## Mus musculus Mbd3 (Methyl-CpG-binding domain protein 3)

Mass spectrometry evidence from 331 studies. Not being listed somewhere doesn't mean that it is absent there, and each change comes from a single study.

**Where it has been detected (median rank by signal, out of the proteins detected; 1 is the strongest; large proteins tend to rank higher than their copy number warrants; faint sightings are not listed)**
- spinal cord stem cell cultures	rank 640 of 4900 (1 study)
- spinal cord neural stem cells	rank 900 of 5400 (1 study)
- neocortex	rank 990 of 5100 (1 study)
- blood progenitor cells	rank 1400 of 8300 (1 study)
- fetal liver HSPCs	rank 950 of 3800 (1 study)
- pluripotent stem cells	rank 1300 of 7000 (1 study)
- retinal progenitor cells	rank 1100 of 4700 (1 study)
- CGR8 cells	rank 1300 of 6000 (1 study)
- somites	rank 1500 of 7500 (1 study)
- head	rank 1400 of 5800 (1 study)
- embryonic stem cells	rank 1300 of 4900 (26 studies, middle half 1100 to 1500)
- dentate gyrus granule cell layer	rank 1200 of 3700 (1 study)
- anterior presomitic mesoderm	rank 1700 of 7500 (1 study)
- ML-1 cells	rank 1600 of 7000 (1 study)
- gastruloids	rank 1400 of 5000 (1 study)
- mast cells	rank 1600 of 6600 (1 study)
- spermatocytes	rank 1700 of 7000 (1 study)
- embryo head	rank 1800 of 7400 (1 study)
- neural stem cells	rank 1300 of 4000 (3 studies, 480 to 2100)
- embryo	rank 1600 of 5700 (1 study)
- hematopoietic progenitor cells	rank 1700 of 6600 (1 study)
- posterior presomitic mesoderm	rank 1800 of 7400 (1 study)
- pre-B cells	rank 1200 of 3100 (1 study)
- forebrain excitatory neurons	rank 1500 of 4700 (1 study)
- muscle stem cells	rank 1800 of 6900 (1 study)
- B16 cells	rank 1600 of 5600 (1 study)
- Hoxb8-FL cells	rank 1100 of 2600 (1 study)
- lymph node T cells	rank 1900 of 7000 (1 study)
- Neuro-2a cells	rank 1900 of 6900 (3 studies, 1800 to 2900)
- MEF cells	rank 1600 of 5100 (1 study)
- pancreatic cancer organoids	rank 1600 of 5100 (1 study)
- lung tumor	rank 1500 of 4400 (1 study)
- embryonic cerebral cortex	rank 1800 of 6200 (2 studies, 1200 to 2400)
- BMA3.1A7 cells	rank 1700 of 5500 (1 study)
- hematopoietic stem cells	rank 1700 of 5100 (2 studies, 660 to 2700)
- cortical neurons	rank 1800 of 5800 (6 studies, 1400 to 3900)
- activated splenocytes	rank 1700 of 5000 (1 study)
- bEnd.3 cells	rank 1700 of 5300 (2 studies, 1000 to 2400)
- preCFU-E bone marrow progenitors	rank 1600 of 4400 (1 study)
- fibroblasts	rank 1900 of 6400 (2 studies, 1300 to 2500)
- inhibitory forebrain neurons	rank 1500 of 3800 (1 study)
- T cells	rank 1900 of 6100 (3 studies, 1900 to 2100)
- neuroblastoma tumor	rank 2200 of 8200 (2 studies, 2100 to 2300)
- neural progenitor cells	rank 1700 of 4600 (2 studies, 1500 to 2000)
- CD4+ T cells	rank 2100 of 7100 (6 studies, 1700 to 2700)
- J774A.1 cells	rank 1900 of 5900 (1 study)
- thymus	rank 2200 of 7900 (2 studies, 2100 to 2400)
- pancreatic cancer cells	rank 2100 of 7100 (1 study)
- AML cells	rank 1900 of 5600 (1 study)
- bone marrow pro/pre-B cells	rank 1700 of 4200 (1 study)
- LLC cells	rank 1900 of 5500 (1 study)
- muscle satellite cells	rank 1400 of 2700 (1 study)
- preMegE bone marrow progenitors	rank 1700 of 4200 (1 study)
- spermatogonia	rank 2000 of 5900 (2 studies, 2000 to 2100)
- Ba/F3 cells	rank 1900 of 4900 (3 studies, 1400 to 2600)
- iKras PDAC cells	rank 1900 of 5100 (1 study)
- CD8+ T cells	rank 2200 of 6700 (12 studies, middle half 1500 to 2400)
- Th17 cells	rank 1800 of 4600 (2 studies, 1500 to 2200)
- embryonic fibroblasts	rank 2100 of 5900 (20 studies, middle half 1800 to 2400)
- activated B cells	rank 2400 of 7800 (2 studies, 2300 to 2600)
- cortical neurons (Mus musculus with West Nile virus)	rank 1900 of 4800 (1 study)
- mammary tumor cells	rank 1500 of 2700 (1 study)
- Y1 cells	rank 1700 of 3400 (1 study)
- NIH-3T3 cells	rank 2000 of 5000 (6 studies, 1900 to 2500)
- forepaw	rank 1700 of 3500 (1 study)
- tail tendon	rank 1400 of 2300 (1 study)
- cardiac outflow tract	rank 2400 of 6200 (1 study)
- NCU10K cells	rank 1800 of 3600 (1 study)
- granulosa cells	rank 1700 of 3200 (1 study)
- B16-F10 cells	rank 2600 of 7400 (1 study)
- MutuDC cells	rank 2400 of 6400 (1 study)
- blastocyst	rank 2100 of 4400 (3 studies, 1800 to 3300)
- immortalized bone marrow-derived macrophages	rank 2200 of 5100 (3 studies, 1800 to 2900)
- bone marrow monocytes	rank 2000 of 4100 (1 study)
- back skin	rank 1900 of 3600 (1 study)
- mIMCD-3 cells	rank 2300 of 5100 (2 studies)
- cytotoxic T cells	rank 2700 of 6600 (5 studies, 2500 to 2900)
- cortical cultures	rank 1700 of 2700 (2 studies, 500 to 2900)
- oocytes	rank 2300 of 4800 (2 studies, 2000 to 2700)
- kidney medullary cells	rank 2200 of 4200 (1 study)
- CLU177 cells	rank 2200 of 4100 (1 study)
- Hoxb8 progenitor cells	rank 2300 of 4800 (1 study)
- retina	rank 2600 of 5800 (5 studies, 2000 to 3100)
- ovary	rank 2800 of 6900 (2 studies, 2200 to 3500)
- hepatoma cells	rank 3200 of 8600 (1 study)
- spleen B cells	rank 2600 of 5900 (2 studies, 2400 to 2800)
- kidney	rank 3100 of 8200 (3 studies, 1000 to 5700)
- spleen	rank 3000 of 7800 (8 studies, middle half 2700 to 3900)
- hippocampal CA pyramidal cell layer	rank 2100 of 3800 (1 study)
- immortalized macrophages	rank 2400 of 4900 (1 study)
- Pfa1 embryonic fibroblasts	rank 1800 of 2800 (1 study)
- neural retina	rank 2700 of 6200 (2 studies, 2300 to 3200)
- primary myoblasts	rank 2500 of 5000 (2 studies, 1600 to 3400)
- astrocytes	rank 2900 of 6800 (2 studies, 1800 to 4000)
- cortical GFP-negative cells	rank 2000 of 3200 (1 study)
- intestine	rank 3100 of 7800 (2 studies, 2000 to 4300)
- B cells	rank 2900 of 6800 (2 studies, 2400 to 3400)
- C2C12 myotubes	rank 2600 of 5300 (2 studies, 2300 to 2800)
- T-cell blasts	rank 2300 of 4100 (1 study)
- glomerulus	rank 3100 of 7400 (2 studies, 1800 to 4400)
- microglia	rank 2800 of 6100 (6 studies, 1700 to 4300)
- skin fibroblasts	rank 2700 of 5400 (1 study)
- BV-2 cells	rank 2900 of 6200 (3 studies, 2400 to 3500)
- LM3 cells	rank 2800 of 5800 (1 study)
- naive CD4+ T cells	rank 2100 of 3100 (1 study)
- Hepa 1-6 cells	rank 2900 of 6100 (2 studies, 1800 to 4100)
- testis	rank 3200 of 7200 (5 studies, 2500 to 4700)
- AML12 cells	rank 2900 of 5800 (2 studies, 2600 to 3100)
- podocytes	rank 3300 of 7400 (1 study)
- dentate gyrus	rank 2700 of 4700 (1 study)
- RAW264.7 cells	rank 2800 of 5300 (3 studies, 2400 to 3000)
- lung adenocarcinoma cells	rank 2900 of 5500 (1 study)
- round spermatids	rank 3100 of 6100 (2 studies, 2600 to 3600)
- hepatocytes	rank 3200 of 6600 (3 studies, 1500 to 4200)
- Th2 cells	rank 3400 of 7200 (2 studies, 3300 to 3400)
- primary neurons	rank 3900 of 9200 (1 study)
- cortical cultures (Mus musculus with Human alphaherpesvirus 1)	rank 2600 of 4100 (1 study)
- peritoneal macrophages	rank 3400 of 6800 (1 study)
- hippocampus	rank 3200 of 5800 (11 studies, middle half 2200 to 4200)
- hippocampal neurons	rank 3800 of 8000 (1 study)
- GT1-7 cells	rank 2700 of 4200 (1 study)
- pancreatic epithelial cells	rank 3100 of 5400 (1 study)
- small cell lung cancer cells	rank 3200 of 5700 (1 study)
- cerebellum	rank 3500 of 6400 (4 studies, 1800 to 4300)
- lung	rank 3700 of 7300 (6 studies, 2600 to 6200)
- colon epithelial cells	rank 3500 of 6200 (2 studies, 2200 to 4700)
- heart	rank 3500 of 6000 (2 studies, 3100 to 3800)
- bone marrow	rank 4000 of 7600 (2 studies, 3900 to 4000)
- activated CD4+ T cells	rank 3200 of 4800 (1 study)
- lung fibroblasts	rank 3900 of 7100 (1 study)
- cerebral cortex	rank 3800 of 6700 (6 studies, 730 to 5000)
- pancreas	rank 4200 of 7900 (1 study)
- NSC-34 cells	rank 3700 of 6300 (1 study)
- brain	rank 3800 of 6600 (15 studies, middle half 2800 to 4200)
- stomach	rank 4200 of 7700 (3 studies, 3300 to 5000)
- skeletal muscle	rank 4100 of 7500 (2 studies, 2800 to 5400)
- IMG microglial cells	rank 4400 of 8100 (1 study)
- liver	rank 3900 of 6500 (18 studies, middle half 2900 to 4400)
- forebrain	rank 4300 of 7600 (1 study)
- N9 microglia	rank 3900 of 6300 (1 study)
- femur	rank 3900 of 6200 (1 study)
- tenocytes	rank 4000 of 6200 (1 study)
- brown adipose tissue	rank 4000 of 6300 (2 studies, 2700 to 5300)
- thalamus	rank 4800 of 8800 (1 study)
- bone marrow-derived macrophages	rank 4100 of 6300 (3 studies, 3300 to 5700)
- prefrontal cortex	rank 4100 of 6200 (3 studies, 2400 to 4200)
- glomeruli	rank 5200 of 9700 (1 study)
- intestinal epithelial cells	rank 4500 of 7300 (1 study)
- large intestine	rank 4700 of 7300 (1 study)
- colon	rank 5300 of 9400 (2 studies, 4600 to 6100)
- cortical astrocytes	rank 4500 of 6500 (1 study)
- forearm bone	rank 4400 of 6400 (1 study)
- striatum	rank 5000 of 7800 (3 studies, 2800 to 5300)
- dorsal root ganglion	rank 5400 of 8800 (2 studies, 5400 to 5500)
- subcutaneous adipose tissue	rank 5500 of 8700 (1 study)
- visceral adipose tissue	rank 5600 of 8700 (1 study)
- kidney glomerulus	rank 5900 of 8800 (1 study)

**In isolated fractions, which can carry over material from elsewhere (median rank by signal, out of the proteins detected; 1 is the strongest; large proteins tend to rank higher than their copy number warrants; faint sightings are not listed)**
- embryonic fibroblasts, chromatin gradient fraction 2	rank 130 of 1900 (1 study)
- embryonic stem cells, nucleus	rank 240 of 4200 (3 studies, 210 to 720)
- embryonic stem cells, mitotic chromosomes	rank 250 of 3100 (1 study)
- embryonic fibroblasts, chromatin gradient fraction 3	rank 160 of 990 (1 study)
- forebrain excitatory neurons, nucleus	rank 380 of 2100 (1 study)
- embryonic stem cells, nuclear extract	rank 600 of 3200 (2 studies, 520 to 690)
- early differentiated embryonic stem cells, chromatin	rank 730 of 4200 (1 study)
- embryonic stem cells, chromatin	rank 730 of 3900 (4 studies, 600 to 860)
- epiblast stem cells, chromatin	rank 740 of 4000 (1 study)
- brain, pericentric heterochromatin	rank 630 of 2800 (1 study)
- brain, nucleus	rank 680 of 3100 (1 study)
- mesothelial cells, membranes	rank 960 of 6000 (1 study)
- pluripotent stem cells, chromatin	rank 1100 of 5600 (1 study)
- stem cells, chromatin	rank 1100 of 4300 (1 study)
- pancreas, soluble fraction	rank 1200 of 4000 (1 study)
- small intestinal epithelial cells, membranes	rank 1600 of 6400 (1 study)
- C2C12 cells, nucleus	rank 1600 of 5800 (1 study)

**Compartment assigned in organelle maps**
- nucleus, including nuclear pore complex	cortical neurons
- nuclear chromatin	E14TG2a cells
- chromatin	E14TG2a cells

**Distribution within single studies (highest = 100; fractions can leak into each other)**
- microglia 100, BV-2 cells 48, cultured microglia 5
- fractions of neural stem cells: nucleus 100, whole 17, cytosol 5

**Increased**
- 8-cell embryo vs 4-cell embryo, in mouse oocytes and preimplantation embryos: 2.2x (n=3)
- LPS + IL-4 stimulation vs naive, in primary B cells from mouse lymph nodes, activated in culture: 2.3x (n=3)
- activated vs naive, in primary B cells from mouse lymph nodes: 2.2x (n=3)
- LPS and IL-4 (24 h) vs naive, in CD19+ B cells sorted from lymph nodes of adult C57BL/6 mice: 1.9x (n=3)
- anti-CD40 + IL-4 (40 h) vs naive, in B cells purified from lymph nodes of adult C57BL/6 mice: 2.3x (n=3)
- anti-IgM (40 h) vs naive, in B cells purified from lymph nodes of adult C57BL/6 mice: 2.2x (n=3)
- anti-IgM + anti-CD40 (40 h) vs naive, in B cells purified from lymph nodes of adult C57BL/6 mice: 2.1x (n=3)
- anti-IgM + anti-CD40 + IL-4 (40 h) vs naive, in B cells purified from lymph nodes of adult C57BL/6 mice: 2.2x (n=3)
- anti-IgM + IL-4 (40 h) vs naive, in B cells purified from lymph nodes of adult C57BL/6 mice: 2.5x (n=3)
- CD3/CD28 stimulation for 48 h vs not stimulated, Foxk1 knockout, in CD8+ T cells from wild-type mice: 1.8x (n=4)
- wild-type C. rodentium-attached cells (6 dpi) vs uninfected, in EpCAM+ colonic epithelial cells sorted from distal colon of C57BL/6 mice: 1.4x (n=3)
- CRM12 C. rodentium-attached cells (6 dpi) vs uninfected, in EpCAM+ colonic epithelial cells sorted from distal colon of C57BL/6 mice: 1.4x (n=3)
- cardiomyocyte Rhot1/2 knockout vs control, at 4 weeks of age, in left ventricular heart tissue of mice with cardiomyocyte-selective Rhot1/2 deletion or controls: 1.4x (n=6)
- 24 h activation with anti-CD3/CD28 vs resting, young mice, in naive CD4+ T cells purified from spleens of mice: 2.3x (n=3)
- spared nerve injury vs sham surgery, 14 days after, in sciatic nerve of 4-week-old female mice: 1.8x (n=5)
- spared nerve injury vs sham surgery, 14 days after, in sciatic nerve of 4-week-old male mice: 1.5x (n=6)

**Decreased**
- TLR9 ligand added vs none, in wild-type B cells stimulated with anti-IgM and anti-CD40, in splenic CD23+ B cells from mice, purified and stimulated in vitro: 1.3x (n=4)
- TLR9 ligand added vs none, in Rock1 knockout B cells stimulated with anti-IgM and anti-CD40, in splenic CD23+ B cells from mice, purified and stimulated in vitro: 1.3x (n=4)
- Compound 27 Elovl1 inhibitor (7 days) vs vehicle, in membrane fraction of bone marrow cells from INR leukemic mice co-cultured with bone marrow endothelial cells: 3.1x (n=3)
- 4 weeks vs 1 week of age, in brain of C57BL/6J mice: 2.1x (n=9)
- sorafenib vs DMSO, in C2C12 mouse myotubes: 1.8x (n=3)
- ZNG1 mutant vs wild type, both with Beng50, in cultured mouse cells with mutant ZNG1 vs cultured mouse cells with wild-type ZNG1: 2.2x (n=4)
- differentiated (Wnt inhibition, IWP-2) vs crypt-like (Wnt stimulation, CHIR99021), in mini-gut organoids grown in Matrigel from mouse Lgr5+ intestinal stem cells: 1.5x (n=3)
- 4 weeks vs 1 week of age, in kidney of C57BL/6J mice: 2.8x (n=10)
- postnatal day 1 vs embryonic day 15.5, wild type, in whole lenses of postnatal day 1 C57BL/6J mice vs whole lenses of embryonic day 15.5 C57BL/6J mice: 1.6x (n=3)
- valinomycin vs vehicle, in mouse NIH-3T3 fibroblasts: quantified only in DMSO control (n=3)
- cycloheximide vs control, in mouse NIH/3T3 fibroblasts: 1.6x (n=4)
- postnatal day 15 vs day 10, in oocytes isolated from mouse ovaries: 1.6x (n=6)
- postnatal day 21 vs day 15, in oocytes isolated from mouse ovaries: 1.6x (n=6)
- beta-cell Vps41 knockout vs floxed control, in pancreatic islets of female mice: 4x (n=3)
- HDAC1 knockout vs wild type, under classical Th2 polarisation, in in vitro polarised CD4+ T cells from spleen and lymph nodes of mice: 1.9x (n=4)
- HDAC1 knockout vs wild type, under pathogenic Th2 polarisation, in in vitro polarised CD4+ T cells from spleen and lymph nodes of mice: 1.7x (n=3)

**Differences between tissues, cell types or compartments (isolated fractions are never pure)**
- GFP-positive interneurons vs GFP-negative cells, both sham, in Mus musculus: 1.8x higher (n=6)
- dentate gyrus granule cells vs CA pyramidal cells, in Mus musculus: 2.8x higher (n=2)
- nuclear extract vs cytosolic fraction, in fractions of E14 mouse embryonic stem cells: 4.4x higher (n=2)
- kidney vs brain, in Mus musculus: 1.4x lower (n=2)
- liver vs brain, in Mus musculus: 1.3x lower (n=2)
- lung vs liver, ZT7, in Mus musculus nuclear extract: 2x lower (n=3)
- nucleus vs whole cell input, in mouse neural stem cells: 6x higher (n=4)
- nucleus vs cytosol, in mouse neural stem cells: 21x higher (n=4)

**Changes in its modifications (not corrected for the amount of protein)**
- S56 phosphorylation (Q9Z2D8): pilocarpine-induced status epilepticus vs mock treatment, both 4 h after, diazepam given to both, in hippocampus of adult male C57BL/6N mice: 1.3x lower (n=4)
- S85 phosphorylation (Q9Z2D8): insulin (100 nM, 10 min) vs no insulin, in control cells, in mouse 3T3-L1 adipocytes differentiated in culture: 1.9x higher (n=6)
- S85 phosphorylation (Q9Z2D8): insulin (100 nM, 10 min) vs no insulin, in dexamethasone-treated cells, in mouse 3T3-L1 adipocytes differentiated in culture: 1.8x higher (n=4)
- S85 phosphorylation (Q9Z2D8): insulin (100 nM, 10 min) vs no insulin, in MPQ-treated cells, in mouse 3T3-L1 adipocytes differentiated in culture: 2.6x higher (n=4)
- S85 phosphorylation (Q9Z2D8): HBSS starvation (1 h) vs fed DMEM, in ULK1-re-expressing cells, in ULK1/ULK2 double knockout mouse embryonic fibroblasts: 3.7x lower (n=5)
- S85 phosphorylation (Q9Z2D8): 4OHT induction of cRAF-ErT2 (2 h) vs non-induced, both with DMSO, in Erk1-knockout, Erk2-null mouse embryonic stem cells expressing analogue-sensitive Erk2 Q103A and inducible cRAF-ErT2: 1.7x lower (n=3)
- S85 phosphorylation (Q9Z2D8): pilocarpine-induced status epilepticus vs mock treatment, both 4 h after, diazepam given to both, in hippocampus of adult male C57BL/6N mice: 1.5x higher (n=4)
- S86 phosphorylation (Q9Z2D8): HBSS starvation (1 h) vs fed DMEM, in ULK1-re-expressing cells, in ULK1/ULK2 double knockout mouse embryonic fibroblasts: 3.9x lower (n=5)